# Fabp3 – Fatty acid-binding protein, heart, Rattus norvegicus

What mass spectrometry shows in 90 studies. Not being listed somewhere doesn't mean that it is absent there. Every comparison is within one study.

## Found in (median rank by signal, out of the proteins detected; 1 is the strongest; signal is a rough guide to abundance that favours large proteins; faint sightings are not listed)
heart left ventricle — no. 14 of 3000 (6 studies, 12 to 100)
left ventricle — no. 27 of 5400 (1 study)
heart — no. 22 of 2100 (14 studies, middle half 14 to 28)
right ventricle — no. 27 of 3200 (2 studies, 22 to 32)
muscle — no. 29 of 1400 (1 study)
testis — no. 52 of 3000 (4 studies, 32 to 100)
cardiomyocytes — no. 58 of 3500 (4 studies, 55 to 130)
right atrium — no. 77 of 5700 (1 study)
heart ventricle — no. 49 of 2100 (1 study)
left atrium — no. 86 of 5600 (1 study)
skeletal muscle — no. 73 of 2600 (2 studies, 62 to 84)
kidney — no. 110 of 4000 (6 studies, 74 to 380)
Sertoli cells — no. 120 of 4400 (1 study)
tibialis anterior muscle — no. 60 of 640 (1 study)
kidney tubules — no. 190 of 5900 (1 study)
plantaris muscle — no. 100 of 1100 (1 study)
atrial cardiomyocytes — no. 240 of 4400 (1 study)
gastrocnemius muscle — no. 100 of 400 (1 study)
cerebrospinal fluid — no. 180 of 990 (1 study)
cerebellar white matter — no. 400 of 4900 (1 study)
cardiac fibroblasts — no. 310 of 2800 (1 study)
cerebellum molecular layer — no. 440 of 5100 (1 study)
cerebral cortex — no. 410 of 3900 (1 study)
glomerulus — no. 610 of 6200 (1 study)
medial prefrontal cortex — no. 560 of 4500 (1 study)
medial amygdala — no. 580 of 4500 (1 study)
lung — no. 780 of 7600 (2 studies, 370 to 1200)
primitive heart tube — no. 780 of 7100 (1 study)
brain — no. 540 of 3200 (9 studies, middle half 410 to 710)
spermatocytes — no. 660 of 4300 (1 study)
neocortex — no. 600 of 3300 (1 study)
nucleus accumbens — no. 810 of 5900 (2 studies, 640 to 980)
lateral septum — no. 670 of 3800 (1 study)
ovary — no. 620 of 2400 (1 study)
cochlea — no. 590 of 2000 (1 study)
frontal cortex — no. 1100 of 5800 (2 studies, 350 to 1800)
INS-1 cells — no. 1000 of 5000 (1 study)
trigeminal ganglion — no. 1000 of 4800 (1 study)
visual cortex — no. 710 of 1900 (1 study)
cardiomyocyte-neuron co-culture — no. 810 of 2500 (1 study)
hippocampus — no. 1100 of 4200 (10 studies, middle half 970 to 1200)
spermatids — no. 1200 of 4200 (1 study)
INS-1 832/13 cells — no. 1100 of 3200 (1 study)
spinal cord — no. 1400 of 5500 (4 studies, 430 to 2200)
cortical neurons — no. 1200 of 3300 (2 studies, 530 to 1900)
urine — no. 980 of 1900 (1 study)
PC12 cells — no. 1300 of 2900 (2 studies, 1200 to 1500)
neurointermediate lobe of pituitary — no. 2200 of 7400 (2 studies, 2000 to 2400)
liver — no. 2300 of 5300 (2 studies, 2300 to 2400)
thymus — no. 2300 of 3800 (1 study)
INS-1E cells — no. 3800 of 10000 (1 study)
bone marrow mesenchymal stromal cells — no. 3500 of 7300 (1 study)
heart primordium — no. 3700 of 7200 (1 study)

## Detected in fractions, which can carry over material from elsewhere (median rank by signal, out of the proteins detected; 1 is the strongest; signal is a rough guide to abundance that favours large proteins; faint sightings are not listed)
right ventricle, mitochondria — no. 84 of 2500 (1 study)
heart, mitochondria — no. 100 of 790 (1 study)
juxtamedullary renal cortex, depleted of abundant proteins — no. 220 of 1500 (1 study)
outer renal cortex, depleted of abundant proteins — no. 230 of 1500 (1 study)
prefrontal cortex, synaptosol — no. 240 of 850 (1 study)
hippocampus, synaptoneurosomes — no. 920 of 3800 (1 study)
INS-1E cells, cytoplasm — no. 1300 of 6800 (1 study)

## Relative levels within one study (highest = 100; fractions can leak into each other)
right ventricle 100, left ventricle 99, right atrium 29, left atrium 26
heart 100, skeletal muscle 33, testis 9, kidney 7, down to lung 1
skeletal muscle 100, testis 75, kidney 69, lung 3
tumor cell spheroids 100, angiotumoroids 29, microvascular fragment spheroids 25
fractions of INS-1E cells: cytoplasm 100, whole 19, membranes 1

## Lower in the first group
angiotumoroid (tumor cells plus microvascular fragments) vs tumor cell spheroid — angiotumoroids of primary rat breast tumor cells co-cultured with adipose-derived microvascular fragments in low-attachment culture vs spheroids of primary rat breast tumor cells grown in low-attachment culture — 3.2-fold (n=4)
myocardial infarction vs sham operation, 15 days after operation — heart tissue of rats — 1.8-fold (n=3)
15 days vs day of myocardial infarction, untreated — heart tissue of rats — 1.5-fold (n=3)
Tbx18 transduction vs GFP transduction — neonatal rat ventricular myocytes in culture — 2.6-fold (n=5)
ATG5 knockout vs wild type — rat PC12 cells (total cell lysate) — 4.3-fold (n=3)

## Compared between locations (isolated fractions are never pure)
cardiac fibroblasts vs cardiomyocytes — Rattus norvegicus — 5.5-fold lower (n=3)
cytoplasm vs total lysate — Rattus norvegicus INS-1E cells — 3.6-fold higher (n=3)
membrane fraction vs total lysate — Rattus norvegicus INS-1E cells — 14-fold lower (n=3)
nucleus vs total lysate — Rattus norvegicus INS-1E cells — quantified only in total (n=3)
tubules vs glomeruli, after ex vivo perifusion — Rattus norvegicus — 3.9-fold higher (n=3)
left atrium vs left ventricle — heart tissue of rats — 3.8-fold lower (n=3)
liver vs brain — Rattus norvegicus — 17-fold lower (n=8, technical repeats)
lung vs kidney — Rattus norvegicus — 21-fold lower (n=4)
skeletal muscle vs liver, both fresh frozen — Rattus norvegicus — 1100-fold higher (n=4)
right atrium vs right ventricle — heart tissue of rats — 3.4-fold lower (n=3)
skeletal muscle vs heart — Rattus norvegicus — 2.5-fold lower (n=8, technical repeats)
testis vs liver, both fresh frozen — Rattus norvegicus — 160-fold higher (n=4)